Title: GET1 (Guided entry of tail-anchored proteins factor 1) in Sus scrofa [A0A286ZQQ5]

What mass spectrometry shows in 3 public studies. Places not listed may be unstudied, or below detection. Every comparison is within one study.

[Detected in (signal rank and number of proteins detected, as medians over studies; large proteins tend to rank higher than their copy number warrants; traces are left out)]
- endometrium; no. 2800 of 5100 (1 study)
- anterior pituitary cells; no. 3400 of 6400 (1 study)
- pancreatic ductal organoids; no. 4100 of 8300 (1 study)